## EKC/KEOPS complex subunit TPRKB (TPRKB), Homo sapiens (entries 1 to 182 of 364)

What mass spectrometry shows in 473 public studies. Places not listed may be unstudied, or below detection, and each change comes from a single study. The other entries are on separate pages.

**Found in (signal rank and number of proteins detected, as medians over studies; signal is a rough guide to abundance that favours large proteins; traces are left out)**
- 1321N1 cells — rank 1700 of 11000 (1 study)
- QBI-293 cells — rank 1500 of 7000 (1 study)
- prostate tumor orthograft (Homo sapiens with Mus musculus) — rank 1200 of 3000 (1 study)
- articular chondrocytes — rank 1900 of 7200 (1 study)
- Merkel cell carcinoma xenograft tumor (Homo sapiens with Mus musculus) — rank 2500 of 11000 (1 study)
- mobilized peripheral blood CD34+ cells — rank 2300 of 8300 (1 study)
- leukemic stem/progenitor cells — rank 2200 of 7800 (1 study)
- WaGa cells (Homo sapiens with Merkel cell polyomavirus) — rank 1600 of 4200 (1 study)
- Ramos cells — rank 2100 of 6600 (3 studies, 1800 to 4700)
- PeTa cells — rank 1600 of 3700 (1 study)
- iPSC-derived microglia — rank 2200 of 6500 (3 studies, 1700 to 4300)
- COR-L24 cells — rank 2500 of 8500 (1 study)
- NCI-H660 cells — rank 2600 of 9500 (1 study)
- Jurkat cells — rank 2200 of 6500 (15 studies, middle half 1800 to 3800)
- MKL-1 cells (Homo sapiens with Merkel cell polyomavirus) — rank 1700 of 3900 (1 study)
- peripheral blood leukocytes — rank 1800 of 4100 (1 study)
- lymphoma cell lines — rank 2700 of 9100 (1 study)
- AMO-1 cells — rank 2000 of 5300 (1 study)
- memory T cells — rank 2100 of 5500 (1 study)
- T-ALL cells — rank 2500 of 7500 (1 study)
- aortic endothelial cells — rank 2700 of 8600 (1 study)
- brain endothelial cells — rank 2700 of 8500 (1 study)
- Huh1 cells — rank 2300 of 5900 (2 studies, 2200 to 2300)
- A1847 cells — rank 2000 of 4400 (1 study)
- Flp-In 293 cells — rank 2600 of 7700 (1 study)
- IMR-90 cells — rank 2600 of 7500 (1 study)
- RPMI-8226 cells — rank 2400 of 6200 (2 studies, 1900 to 2900)
- telencephalic organoids — rank 2300 of 5900 (1 study)
- KYSE-270 cells — rank 2800 of 8300 (1 study)
- AML cells — rank 2400 of 6000 (3 studies, 2300 to 3600)
- skeletal muscle fibers — rank 1800 of 3200 (1 study)
- cardiac endothelial cells — rank 2900 of 8400 (1 study)
- chronic lymphocytic leukemia cells — rank 1900 of 3800 (3 studies, 1500 to 2400)
- neutrophils — rank 2200 of 5000 (1 study)
- OMM2.5 cells — rank 1800 of 3400 (1 study)
- liver endothelial cells — rank 2900 of 8400 (1 study)
- peripheral blood leukemia cells — rank 2400 of 5600 (3 studies, 2300 to 2800)
- HMC3 cells — rank 2900 of 8200 (1 study)
- PC-3 cells — rank 2600 of 6900 (7 studies, 1800 to 5200)
- U2OS cells — rank 2600 of 6600 (11 studies, middle half 2100 to 3100)
- lung endothelial cells — rank 3000 of 8500 (1 study)
- differentiated neural progenitor cells — rank 2500 of 5900 (1 study)
- Flp-In T-REx 293 cells — rank 3000 of 8300 (1 study)
- prostate cancer cells — rank 3200 of 9600 (1 study)
- EBC-1 cells — rank 2300 of 5000 (2 studies, 640 to 4000)
- kidney endothelial cells — rank 3000 of 8500 (1 study)
- MEG-01 cells — rank 2800 of 7400 (1 study)
- K029A cells — rank 2600 of 6300 (1 study)
- CD34+ bone marrow cells — rank 2100 of 4100 (1 study)
- LS174T cells — rank 2600 of 6000 (1 study)
- trophectoderm-like cells — rank 3100 of 8600 (1 study)
- blood outgrowth endothelial cells — rank 3100 of 8300 (1 study)
- colorectal tumor — rank 3100 of 8000 (2 studies, 2700 to 3400)
- double-positive cells — rank 2600 of 5800 (1 study)
- SaOS-2 cells — rank 2500 of 5400 (2 studies, 1800 to 3200)
- LNCaP cells — rank 2700 of 6400 (4 studies, 2200 to 4000)
- naive T cells — rank 2500 of 5400 (1 study)
- A549-ACE2 cells — rank 2500 of 5100 (1 study)
- pancreatic stellate cells — rank 2200 of 4200 (1 study)
- H4 cells — rank 2500 of 5100 (1 study)
- CD34+ hematopoietic stem/progenitor cells — rank 2900 of 7000 (1 study)
- HUVEC-CS cells — rank 2700 of 5900 (1 study)
- MDA-MB-231 cells — rank 2700 of 5900 (14 studies, middle half 2200 to 3300)
- CD3+ T cells — rank 1900 of 3100 (1 study)
- LP-1 cells — rank 3200 of 8100 (1 study)
- thyroid gland — rank 2200 of 4000 (1 study)
- HEK293T cells — rank 2800 of 6200 (29 studies, middle half 2000 to 3400)
- breast — rank 3000 of 7300 (1 study)
- HCT-15 cells — rank 2700 of 5900 (2 studies, 2100 to 3300)
- lymphoblastoid cells — rank 1800 of 2700 (1 study)
- Panc-1 cells — rank 2900 of 6600 (5 studies, 2400 to 4100)
- neurons — rank 2700 of 5800 (1 study)
- MOLT-4 cells — rank 2800 of 6100 (1 study)
- AML blasts — rank 2700 of 5800 (2 studies, 2400 to 3100)
- SW480 cells — rank 3200 of 8200 (4 studies, 3100 to 3700)
- pancreatic cancer cells — rank 2900 of 6300 (1 study)
- soleus muscle — rank 2200 of 3600 (1 study)
- HT-29 cells — rank 3500 of 9100 (3 studies, 3100 to 4200)
- thymus — rank 2000 of 3100 (1 study)
- lentoid bodies — rank 3400 of 8700 (1 study)
- conventional CD4+ T cells — rank 2000 of 3000 (1 study)
- MOLM-13 cells — rank 3200 of 7600 (2 studies, 2800 to 3600)
- HMy2.C1R cells — rank 3200 of 7700 (1 study)
- peripheral blood AML blasts — rank 2700 of 5500 (1 study)
- epithelial cells — rank 2000 of 2900 (1 study)
- prostate cancer organoids — rank 3100 of 7100 (1 study)
- CD4+CCR6+ T cells — rank 2600 of 5000 (1 study)
- HepG2 cells — rank 3300 of 7800 (12 studies, middle half 2900 to 3700)
- MV4-11 cells — rank 3100 of 6700 (5 studies, 1700 to 3300)
- HEK293T cells (Homo sapiens with Severe acute respiratory syndrome coronavirus 2) — rank 2700 of 5200 (1 study)
- SK-BR-3 cells — rank 2100 of 3200 (1 study)
- A2780 cells — rank 3200 of 7300 (3 studies, 1300 to 4400)
- EA.hy926 cells — rank 3300 of 7900 (2 studies, 2700 to 4000)
- K562 cells — rank 2900 of 6100 (16 studies, middle half 2200 to 3200)
- dermal microvascular endothelial cells — rank 3000 of 6500 (1 study)
- iPS cells — rank 3200 of 7100 (2 studies, 3000 to 3400)
- cultured breast cell line — rank 3100 of 6900 (1 study)
- BT-549 cells — rank 3200 of 7000 (1 study)
- low-density neutrophils — rank 2100 of 3100 (1 study)
- A549-ACE2 cells (Homo sapiens with Severe acute respiratory syndrome coronavirus 2) — rank 2700 of 5000 (2 studies, 2500 to 2800)
- JeKo-1 cells — rank 2800 of 5500 (1 study)
- Ewing sarcoma xenograft tumors (Homo sapiens with Mus musculus) — rank 2800 of 5600 (1 study)
- BT-474 cells — rank 3400 of 8000 (2 studies, 2700 to 4100)
- pancreas — rank 3000 of 6200 (3 studies, 1700 to 3500)
- peripheral blood mononuclear cells — rank 2900 of 5900 (2 studies, 2000 to 3900)
- A549 cells (Homo sapiens with Influenza B virus) — rank 2800 of 5300 (1 study)
- patient-derived tumoroids — rank 3100 of 6600 (1 study)
- embryonic stem cells — rank 3600 of 8900 (3 studies, 2900 to 5200)
- exocrine pancreas — rank 2900 of 5800 (2 studies, 2300 to 3600)
- NCI-H2030 cells — rank 2900 of 5600 (2 studies, 2700 to 3100)
- pluripotent stem cells — rank 2900 of 5600 (1 study)
- endothelial colony forming cells — rank 3500 of 8300 (1 study)
- TT cells — rank 3500 of 8100 (1 study)
- cancer-associated fibroblasts — rank 3200 of 6700 (2 studies, 3100 to 3300)
- iPSC-derived midbrain dopaminergic neurons — rank 3200 of 6800 (2 studies, 2600 to 3800)
- bone marrow plasma cells — rank 2700 of 4900 (2 studies, 2300 to 3200)
- lung microvascular endothelial cells — rank 2600 of 4600 (1 study)
- LOUCY cells — rank 2400 of 3600 (1 study)
- SCaBER cells — rank 2900 of 5400 (1 study)
- A375R cells — rank 2900 of 5600 (1 study)
- teratoma — rank 2300 of 3400 (1 study)
- exocrine pancreas parenchyma — rank 3000 of 5900 (1 study)
- neural progenitor cells — rank 3400 of 7300 (3 studies, 2400 to 4400)
- CCRF-CEM cells — rank 2400 of 3600 (1 study)
- THP-1 macrophages — rank 3000 of 5600 (4 studies, 2400 to 3800)
- SCC-25 cells — rank 2300 of 3300 (1 study)
- ALL-SIL cells — rank 2300 of 3300 (1 study)
- liver — rank 2800 of 5000 (6 studies, 2300 to 5100)
- RKO cells — rank 3200 of 6600 (4 studies, 1300 to 4400)
- lung tumor — rank 3100 of 5900 (2 studies, 2900 to 3300)
- HL-60 cells — rank 3000 of 5500 (2 studies, 2600 to 3300)
- iPSC-derived macrophages — rank 2900 of 5300 (3 studies, 2300 to 3500)
- HEL cells — rank 3000 of 5500 (1 study)
- OPM-2 cells — rank 3600 of 8100 (1 study)
- intestinal epithelial cell monolayers — rank 3000 of 5500 (1 study)
- mammary epithelial and breast cancer cell lines — rank 2600 of 4300 (1 study)
- OECM-1 cells — rank 3300 of 6700 (1 study)
- bladder cancer cell lines — rank 2800 of 4900 (1 study)
- A549 cells (Homo sapiens with Human adenovirus C serotype 5) — rank 3000 of 5600 (1 study)
- THP-1 cells — rank 3100 of 5900 (8 studies, middle half 2600 to 3800)
- hepatocytes — rank 2700 of 4500 (1 study)
- primary hepatocytes — rank 3000 of 5400 (2 studies)
- HaCaT cells — rank 3800 of 8400 (3 studies, 3400 to 5400)
- A549 cells (Homo sapiens with Influenza A virus) — rank 3500 of 7300 (2 studies, 3000 to 4000)
- BT40 cells — rank 2800 of 4600 (1 study)
- skin tumor — rank 3300 of 6500 (1 study)
- MCF10A cells — rank 3800 of 8400 (2 studies, 3500 to 4000)
- cardiac organoids — rank 3300 of 6600 (1 study)
- colorectal cancer organoids — rank 3300 of 6400 (1 study)
- AsPC-1 cells — rank 3400 of 6700 (1 study)
- OVCAR-8 cells — rank 3300 of 6300 (2 studies, 2800 to 3800)
- RC-K8 cells — rank 3700 of 7800 (1 study)
- HPAC cells — rank 3300 of 6100 (1 study)
- HEK293 cells — rank 3500 of 7100 (24 studies, middle half 2500 to 4100)
- HPAF-II cells — rank 2900 of 4900 (1 study)
- colon cancer cells — rank 3300 of 6100 (1 study)
- SW620 cells — rank 3600 of 7200 (2 studies, 3400 to 3700)
- PL-21 cells — rank 3200 of 5700 (1 study)
- myotubes — rank 2900 of 4800 (1 study)
- HT-1080 cells — rank 3400 of 6600 (4 studies, 2600 to 5500)
- PSN1 cells — rank 4000 of 8900 (1 study)
- DLD-1 cells — rank 4000 of 8900 (3 studies, 2600 to 4600)
- cultured cancer cells — rank 3900 of 8300 (1 study)
- A549-ACE2 cells (Homo sapiens with Severe acute respiratory syndrome-related coronavirus) — rank 2900 of 4800 (1 study)
- SW1463 cells — rank 4000 of 8600 (1 study)
- pancreatic duct-like organoids — rank 3100 of 5200 (2 studies, 2700 to 3400)
- BT-20 cells — rank 3800 of 8100 (1 study)
- NT2-D1 cells — rank 3000 of 5000 (1 study)
- microglia — rank 3600 of 7200 (1 study)
- cholangiocytes — rank 3700 of 7500 (1 study)
- iPSC-derived cardiomyocytes — rank 3500 of 6500 (3 studies, 2600 to 3600)
- retinal pigment epithelium — rank 3600 of 7100 (1 study)
- VL-17A cells — rank 3400 of 6100 (1 study)
- Calu-3 cells (Homo sapiens with Severe acute respiratory syndrome coronavirus 2) — rank 3700 of 7500 (2 studies, 3100 to 4400)
- MM.1S cells — rank 3500 of 6400 (6 studies, 2700 to 3800)
- EOL-1 cells — rank 3300 of 5900 (1 study)
- SD-1 cells — rank 3300 of 5700 (1 study)
- choroid plexus organoids — rank 3500 of 6300 (1 study)
- UT-7 cells — rank 3400 of 5900 (1 study)
- organotypic epidermis — rank 3600 of 6700 (1 study)
- monocyte-derived macrophages — rank 3300 of 5800 (4 studies, 2700 to 3800)
- MDA-MB-468 cells — rank 3600 of 6700 (3 studies, 2200 to 4600)